Title: ACAD9 – Acyl-CoA dehydrogenase family member 9 in Equus caballus

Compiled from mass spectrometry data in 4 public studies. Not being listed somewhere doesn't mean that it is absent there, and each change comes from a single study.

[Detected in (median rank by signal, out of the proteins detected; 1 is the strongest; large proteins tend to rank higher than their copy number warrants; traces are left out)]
- right ventricle: no. 1100 of 4600 (1 study)
- right atrium: no. 1400 of 3900 (2 studies, 930 to 1800)
- left ventricle: no. 1400 of 3600 (2 studies, 1100 to 1800)
- left atrium: no. 1600 of 3100 (3 studies, 1100 to 1800)
- common digital extensor tendon: no. 2000 of 3800 (1 study)
- deep digital flexor tendon: no. 2200 of 3900 (1 study)
- superficial digital flexor tendon: no. 2400 of 4600 (1 study)